**At1g18720/F6A14_17 (At1g18720) in Arabidopsis thaliana [AT1G18720]**

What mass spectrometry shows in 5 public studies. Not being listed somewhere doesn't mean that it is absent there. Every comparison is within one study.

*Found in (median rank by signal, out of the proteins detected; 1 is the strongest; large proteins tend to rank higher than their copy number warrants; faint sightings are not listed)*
- root: #2100 of 7100 (2 studies, 2000 to 2200)
- seed: #4400 of 7800 (1 study)
- whole plant: #5600 of 8400 (2 studies, 4200 to 7000)

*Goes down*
- nitrogen starvation vs control with nitrogen, in atg7 knockout [Arabidopsis thaliana plants]: 1.7-fold (n=4)